Title: Small ribosomal subunit protein uS14 (rpsN) in Francisella tularensis [A0Q4J6]

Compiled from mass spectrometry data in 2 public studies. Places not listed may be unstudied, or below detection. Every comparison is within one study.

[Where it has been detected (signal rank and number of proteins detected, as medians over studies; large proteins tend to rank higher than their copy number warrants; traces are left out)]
  cultured cells: rank 220 of 1300 (1 study)

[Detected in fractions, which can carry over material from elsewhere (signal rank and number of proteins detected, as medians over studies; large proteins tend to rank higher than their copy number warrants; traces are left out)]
  cultured cells, membranes: rank 130 of 1100 (1 study)

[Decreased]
  lpxD1 null mutant vs wild type, both at 18 °C — membrane-enriched fraction of Francisella tularensis subsp. novicida U112 cultures — 1.7× (n=3)
  lpxD1 null mutant vs wild type, both at 21 °C — membrane-enriched fraction of Francisella tularensis subsp. novicida U112 cultures — 2.1× (n=3)
  lpxD1 null mutant vs wild type, both at 25 °C — membrane-enriched fraction of Francisella tularensis subsp. novicida U112 cultures — 2.2× (n=3)